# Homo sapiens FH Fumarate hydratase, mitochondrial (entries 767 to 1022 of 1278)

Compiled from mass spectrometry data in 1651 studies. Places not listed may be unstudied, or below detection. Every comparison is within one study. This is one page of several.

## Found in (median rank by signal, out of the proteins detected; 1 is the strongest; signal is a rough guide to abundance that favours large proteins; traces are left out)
RD cells (Homo sapiens with Enterovirus A71) | no. 650 of 2600 (1 study)
HPAF-II cells | no. 670 of 2700 (3 studies, 400 to 800)
Purkinje cells | no. 750 of 3400 (1 study)
HPDE cells | no. 650 of 2500 (1 study)
pluripotent stem cells | no. 980 of 5600 (1 study)
KM12 cells | no. 960 of 5500 (2 studies, 220 to 1700)
epithelium overlying fibroblastic foci | no. 650 of 2500 (1 study)
cartilage chondrocytes | no. 730 of 3100 (1 study)
NCI-H1650 cells | no. 760 of 3300 (1 study)
pancreatic ductal adenocarcinoma cells | no. 500 of 1400 (1 study)
A549-ACE2 cells (Homo sapiens with Severe acute respiratory syndrome-related coronavirus) | no. 1000 of 5700 (1 study)
myoblasts | no. 690 of 2700 (2 studies, 480 to 900)
lymph node | no. 600 of 2000 (1 study)
gingival crevicular fluid (Homo sapiens with microbial community) | no. 670 of 2500 (1 study)
synovial fibroblasts | no. 870 of 4100 (2 studies, 580 to 1200)
pleura | no. 1000 of 5500 (1 study)
Huh-7 Lunet cells | no. 720 of 2700 (1 study)
dermis | no. 700 of 2500 (2 studies)
Flp-In 293 cells | no. 1200 of 7700 (1 study)
sonicate fluid | no. 730 of 2700 (1 study)
meningioma | no. 650 of 2100 (1 study)
WI-38 cells | no. 710 of 2500 (1 study)
CD3+ T cells | no. 790 of 3100 (1 study)
cerebral thrombus | no. 330 of 530 (1 study)
Burkitt lymphoma tumor | no. 990 of 4900 (1 study)
monocyte-derived dendritic cells | no. 660 of 2100 (1 study)
air-liquid interface bronchial epithelial cultures (Homo sapiens with Rhinovirus C) | no. 630 of 1900 (1 study)
exocrine pancreas parenchyma | no. 710 of 2500 (1 study)
thymus | no. 800 of 3100 (1 study)
umbilical cord blood | no. 680 of 2200 (1 study)
upper respiratory tract swabs (Homo sapiens with Severe acute respiratory syndrome coronavirus 2) | no. 510 of 1200 (1 study)
intermediate monocytes | no. 940 of 4100 (1 study)
A549 cells (Homo sapiens with Influenza B virus) | no. 1100 of 5300 (1 study)
seminal vesicle | no. 640 of 1800 (1 study)
myoblasts (Homo sapiens with Zika virus) | no. 850 of 3300 (1 study)
AGS cells | no. 1100 of 5300 (3 studies, 880 to 1100)
glomerulus | no. 640 of 1800 (5 studies, 570 to 780)
anus | no. 760 of 2600 (1 study)
ChiPS4 cells | no. 940 of 3900 (1 study)
HCT-15 cells | no. 1200 of 5900 (2 studies, 500 to 1800)
Hs68 cells | no. 520 of 1200 (1 study)
iPSC-derived neural stem cells | no. 600 of 1500 (1 study)
B cells | no. 830 of 2900 (3 studies, 270 to 1000)
HPAC cells | no. 760 of 2400 (3 studies, 510 to 850)
iPSC-derived neural stem cells (Homo sapiens with Dengue virus) | no. 600 of 1500 (1 study)
seminal plasma | no. 440 of 780 (1 study)
SUIT-2 cells | no. 760 of 2300 (2 studies, 730 to 790)
menstrual blood-derived mesenchymal stem cells | no. 570 of 1300 (1 study)
HEK293T cells (Homo sapiens with Human immunodeficiency virus 2) | no. 460 of 820 (1 study)
NCM460 cells | no. 600 of 1300 (1 study)
TIG-3 cells | no. 1300 of 6700 (1 study)
femoral artery | no. 990 of 3600 (1 study)
tear fluid | no. 900 of 3000 (5 studies, 500 to 1500)
neutrophils | no. 890 of 2900 (5 studies, 460 to 1600)
tear fluid and conjunctival cells | no. 550 of 1100 (1 study)
cortical neurons | no. 770 of 2200 (1 study)
Tig120 fibroblasts | no. 990 of 3500 (1 study)
bile | no. 760 of 2000 (2 studies, 700 to 820)
astrocytes | no. 1100 of 4000 (3 studies, 360 to 1900)
trigeminal ganglion | no. 810 of 2300 (1 study)
HFF cells infected with parasites (Toxoplasma gondii with Homo sapiens) | no. 1100 of 4000 (1 study)
gastric tumor tissue | no. 660 of 1500 (1 study)
circulating osteoprogenitor cells | no. 920 of 2900 (1 study)
iPSC-derived neural stem cells (Homo sapiens with Zika virus) | no. 680 of 1500 (1 study)
pancreatic stroma | no. 780 of 2000 (1 study)
SiHa cells | no. 660 of 1400 (1 study)
peripheral blood leukocytes | no. 1100 of 4100 (1 study)
infrarenal aorta | no. 860 of 2300 (1 study)
fibroblastic foci | no. 790 of 2000 (2 studies, 760 to 830)
Expi293F cells | no. 1000 of 3400 (1 study)
OSU-CLL cells | no. 530 of 840 (1 study)
HEK293T cells (Homo sapiens with Human immunodeficiency virus 1) | no. 520 of 800 (1 study)
endometrial organoids | no. 600 of 1100 (1 study)
alveoli | no. 700 of 1400 (1 study)
blood neutrophils | no. 1200 of 3800 (9 studies, middle half 980 to 1400)
carotid artery | no. 880 of 2200 (1 study)
articular chondrocytes | no. 1600 of 7200 (1 study)
NLF cells | no. 1100 of 3600 (1 study)
melanoma tumor | no. 1000 of 2700 (1 study)
olfactory mucosa | no. 1100 of 3300 (1 study)
stratum corneum | no. 1100 of 3500 (1 study)
pelvis | no. 1400 of 5400 (1 study)
dental pulp | no. 570 of 870 (1 study)
uterosacral ligament | no. 570 of 870 (1 study)
sputum | no. 920 of 2200 (2 studies, 560 to 1300)
lens | no. 620 of 980 (1 study)
meninges | no. 1000 of 2800 (2 studies, 320 to 1800)
QBI-293 cells | no. 1700 of 7000 (1 study)
pancreatic tumor stroma | no. 870 of 1900 (1 study)
ReN-derived astrocytes | no. 970 of 2300 (1 study)
low-density neutrophils | no. 1100 of 3200 (1 study)
lung alveoli | no. 830 of 1700 (1 study)
blood | no. 960 of 2200 (2 studies, 260 to 1700)
skull | no. 1300 of 4200 (2 studies, 950 to 1700)
aortic smooth muscle cells | no. 1500 of 5300 (1 study)
3D intestinal model | no. 690 of 1100 (1 study)
mammary gland | no. 650 of 950 (1 study)
lung airway cells | no. 810 of 1500 (1 study)
aortic valve | no. 1300 of 3800 (1 study)
carotid atherosclerotic plaque | no. 1200 of 3000 (2 studies, 660 to 1700)
amnion | no. 990 of 2100 (1 study)
HFE145 cells | no. 1100 of 2400 (1 study)
decidua | no. 940 of 1900 (1 study)
SaOS-2 cells | no. 1600 of 5400 (2 studies, 950 to 2300)
tumor interstitial fluid | no. 1000 of 2200 (1 study)
intestine | no. 1100 of 2400 (2 studies)
uterine fluid | no. 1100 of 2400 (1 study)
ocular surface | no. 900 of 1600 (1 study)
bone marrow stromal cells | no. 1200 of 2800 (2 studies, 500 to 1900)
urine | no. 1100 of 2300 (1 study)
surgical drain fluid | no. 940 of 1700 (1 study)
LNCaP-abl cells | no. 1000 of 1900 (1 study)
epiretinal membrane | no. 790 of 1200 (1 study)
saliva | no. 820 of 1200 (1 study)
pelvis bone marrow | no. 1800 of 5500 (1 study)
HEK293A cells | no. 1600 of 4400 (1 study)
low-grade serous ovarian cancer cells | no. 1400 of 3400 (1 study)
skull bone marrow | no. 1600 of 4300 (1 study)
nasal secretions | no. 950 of 1400 (1 study)
metastatic tumor | no. 1200 of 2100 (1 study)
gastric tumor tissue immune cells | no. 1100 of 1600 (1 study)
vertebra bone marrow | no. 2000 of 5400 (1 study)
spleen | no. 1600 of 3200 (1 study)
LN-18 cells | no. 1400 of 2300 (1 study)
infected red blood cells (Plasmodium falciparum with Homo sapiens) | no. 1300 of 1900 (1 study)
H226 cells | no. 1900 of 3100 (1 study)

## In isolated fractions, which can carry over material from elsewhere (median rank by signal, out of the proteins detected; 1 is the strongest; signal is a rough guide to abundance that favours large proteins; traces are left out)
PC-3 cells, membranes | no. 31 of 4600 (1 study)
IMR-90 cells, soluble fraction | no. 48 of 7100 (1 study)
K562 cells, mitochondria | no. 34 of 3100 (1 study)
SH-SY5Y cells, mitochondria | no. 33 of 3000 (1 study)
K562 cells, mitochondria soluble fraction | no. 31 of 2200 (1 study)
HAP1 cells, mitochondria | no. 36 of 2700 (1 study)
U2OS cells, mitochondrial membranes | no. 42 of 3600 (1 study)
angular gyrus, Sarkosyl-soluble fraction | no. 77 of 4000 (1 study)
K562 cells, lysosomes | no. 76 of 3700 (1 study)
retina, lysis buffer extract | no. 89 of 4400 (1 study)
U2OS cells, mitochondria-enriched membranes | no. 87 of 3900 (1 study)
HD-MB03 cells, nucleus | no. 66 of 2200 (1 study)
HepG2 cells, mitochondria | no. 63 of 1700 (1 study)
K562 cells, NP-40-soluble fraction | no. 120 of 5400 (1 study)
fibroblasts, mitochondria | no. 90 of 2300 (1 study)
THP-1 cells, culture medium | no. 94 of 2000 (1 study)
colorectal cancer cell lines, culture medium | no. 140 of 4100 (1 study)
liver, mitochondria | no. 50 of 480 (1 study)
liver, low-speed pellet | no. 140 of 3600 (1 study)
cerebral cortex, synaptoneurosomes | no. 170 of 5400 (1 study)
MOLM-13 cells, mitochondria | no. 110 of 2100 (1 study)
HEK293T cells, mitochondria | no. 150 of 2800 (3 studies, 110 to 160)
LS1034 cells, culture medium | no. 220 of 5700 (1 study)
middle frontal gyrus, membranes | no. 120 of 1700 (1 study)
substantia nigra, synaptosomes | no. 93 of 1100 (1 study)
glioblastoma cells, mitochondria-associated membranes | no. 260 of 7500 (1 study)
skeletal muscle, mitochondria-enriched fraction | no. 98 of 1100 (1 study)
pancreatic cancer cell lines, culture medium | no. 200 of 4100 (1 study)
retina, RIPA buffer extract | no. 200 of 4600 (1 study)
hippocampus, lysis buffer extract | no. 200 of 4300 (1 study)
K562 cells, lysosomal insoluble fraction | no. 180 of 3600 (1 study)
HEK293 cells, mitochondria | no. 170 of 2900 (7 studies, 45 to 1600)
spinal cord, synaptoneurosomes | no. 240 of 5500 (1 study)
fibroblasts, cytosol | no. 250 of 6100 (1 study)
frontal cortex, aggregate-depleted supernatant | no. 120 of 1500 (1 study)
fibroblasts, cytosol (Homo sapiens with Murine respirovirus) | no. 250 of 5900 (1 study)
lung cancer cell lines, culture medium | no. 220 of 4100 (1 study)
SW480 cells, culture medium | no. 240 of 5100 (1 study)
cancer-associated fibroblasts, culture medium | no. 220 of 4100 (1 study)
fibroblasts, organelles | no. 290 of 6700 (1 study)
MIA PaCa-2 cells, soluble fraction | no. 160 of 2000 (1 study)
pancreatic ductal adenocarcinoma cells, secretome | no. 200 of 3100 (1 study)
HepG2 cells, culture medium | no. 130 of 1100 (1 study)
umbilical vein endothelial cells, mitochondria | no. 200 of 2900 (1 study)
fibroblasts, mitochondria-enriched membranes | no. 210 of 3100 (1 study)
glomerulus, cellular fraction | no. 190 of 2300 (1 study)
umbilical vein endothelial cells, mitochondria (Homo sapiens with Acinetobacter baumannii) | no. 200 of 2600 (1 study)
gastric mucus, mucus | no. 120 of 970 (1 study)
white matter, extracellular vesicles | no. 240 of 3500 (1 study)
DOK cells, migrasomes | no. 190 of 2300 (1 study)
HepaRG cells, culture medium | no. 100 of 640 (1 study)
iPSC-derived astrocytes, culture medium | no. 230 of 3100 (1 study)
kidney tubulointerstitium, cellular fraction | no. 190 of 2000 (1 study)
engineered vascular tissue, ECM-enriched extract (guanidine) | no. 380 of 7800 (1 study)
engineered vascular tissue, soluble extract | no. 390 of 8100 (1 study)
MCF-12F cells, mitochondria | no. 200 of 2100 (1 study)
induced pluripotent stem cells, mitochondria-enriched membranes | no. 260 of 3300 (1 study)
HUVEC, culture medium | no. 250 of 3100 (1 study)
fibroblasts, organelles (Homo sapiens with Murine respirovirus) | no. 370 of 6700 (1 study)
HCT116 cells, mitochondria | no. 140 of 1000 (1 study)
HEK293 cells, nucleoplasm | no. 280 of 3700 (2 studies, 260 to 300)
myeloma plasma cells, cell surface | no. 210 of 2000 (1 study)
metastatic melanoma tissue, extracellular vesicles | no. 370 of 6000 (1 study)
Caco-2 cells, culture medium | no. 210 of 2000 (1 study)
RPMI 8226 cells, cell surface | no. 260 of 2900 (2 studies, 130 to 380)
MCF7 cells, nucleus | no. 150 of 980 (1 study)
HEK293 cells, nucleus | no. 170 of 1200 (1 study)
brain, total lysate | no. 170 of 1100 (1 study)
apoptotic bodies, extracellular vesicles | no. 240 of 2200 (1 study)
foreskin fibroblasts, cytoplasm | no. 390 of 5900 (1 study)
K562 cells, mitochondria insoluble fraction | no. 270 of 2700 (1 study)
liver, RIPA-soluble fraction | no. 250 of 2200 (1 study)
fibroblasts, nucleus | no. 430 of 6600 (1 study)
BV-173 cells, cell surface | no. 280 of 2500 (1 study)
T47D cells, mitochondria | no. 260 of 2100 (1 study)
MDA-MB-468 cells, culture medium | no. 290 of 2400 (1 study)
primary hepatocytes, culture medium | no. 170 of 870 (1 study)
fibroblasts, nucleus (Homo sapiens with Murine respirovirus) | no. 480 of 6600 (1 study)
HS-5 cells, culture medium | no. 260 of 1900 (1 study)
hippocampus, RIPA buffer extract | no. 380 of 4200 (1 study)
kidney organoids, cellular fraction | no. 380 of 4100 (1 study)
angular gyrus, sarkosyl-insoluble fraction | no. 510 of 7500 (1 study)
MDA-MB-231 cells, culture medium | no. 320 of 2800 (2 studies, 190 to 450)
RKO cells, culture medium | no. 290 of 2200 (1 study)
SH-SY5Y cells, extracellular neuromelanin-like granules | no. 270 of 1900 (1 study)
endometrial stromal cells, culture medium | no. 160 of 620 (1 study)
retinal pigment epithelium, mitochondria-enriched fraction | no. 410 of 4100 (1 study)
HaCaT cells, culture medium | no. 220 of 1100 (3 studies, 130 to 350)
adipocytes, mitochondria | no. 290 of 2000 (1 study)
MCF-7 cells, culture medium | no. 160 of 580 (1 study)
glioblastoma cells, culture medium | no. 310 of 2300 (2 studies, 280 to 340)
MDS-L cells, nucleus | no. 320 of 2400 (1 study)
prostate cancer cells, culture medium | no. 390 of 3600 (2 studies, 200 to 590)
16HBE14o- cells, microvesicles | no. 400 of 3800 (1 study)
BEAS-2B cells, cytoplasm | no. 410 of 3800 (1 study)
MDA-MB-231 cells, mitochondria | no. 300 of 2100 (1 study)
MHCC97L cells, culture medium | no. 220 of 1100 (1 study)
trophectoderm stem cells, nanovesicles | no. 310 of 2100 (1 study)
liver, S9 fraction | no. 200 of 850 (1 study)
AMO-1 cells, cell surface | no. 370 of 2800 (2 studies, 150 to 580)
SiHa cells, cytoplasm | no. 320 of 2200 (1 study)
NCI-H2081 cells, culture medium | no. 270 of 1400 (1 study)
bronchial epithelial cells, mucus | no. 450 of 4000 (1 study)
stomach, ultrafiltrate below 10 kDa | no. 290 of 1700 (1 study)
HBEC34-KT cells, culture medium | no. 510 of 5000 (1 study)
omentum, extracellular matrix | no. 200 of 730 (1 study)
nasal epithelial cells, mucus | no. 480 of 4000 (1 study)
SW1573 cells, culture medium | no. 240 of 970 (1 study)
keratinocytes, culture medium | no. 310 of 1600 (1 study)
C-33 A cells, cytoplasm | no. 370 of 2300 (1 study)
HCT116 cells, cytoplasm | no. 420 of 3000 (2 studies, 390 to 450)
H1703 cells, culture medium | no. 260 of 1100 (1 study)
blood, depleted of abundant proteins | no. 210 of 710 (1 study)
Brodmann area 39 cortex, sarkosyl-insoluble fraction | no. 280 of 1200 (1 study)
U937 cells, culture medium | no. 370 of 2100 (1 study)
KG-1a cells, SMA-resistant membranes | no. 420 of 2700 (1 study)
breast cancer cell lines, culture medium | no. 310 of 1500 (1 study)
cerebral cortex, synaptosomes | no. 240 of 840 (1 study)
DiFi cells, supermeres | no. 270 of 1100 (2 studies, 140 to 400)
pancreatic cancer cell lines, cell surface | no. 500 of 3600 (1 study)
MCF7 cells, membrane and organelle fraction | no. 360 of 1800 (1 study)
NCCIT cells, membranes | no. 500 of 3400 (1 study)
HNSCC cell lines, culture medium | no. 470 of 3000 (1 study)
A431 cells, culture medium | no. 290 of 1100 (1 study)
brain, sarkosyl-insoluble fraction | no. 440 of 2500 (1 study)
HCC4018 cells, culture medium | no. 330 of 1500 (1 study)
Jurkat cells, extracellular vesicles | no. 590 of 4600 (1 study)
brain microvascular endothelial cells, culture medium | no. 360 of 1700 (1 study)
MM.1S cells, cell surface | no. 480 of 2900 (1 study)
LNCaP cells, extracellular vesicles | no. 550 of 3800 (1 study)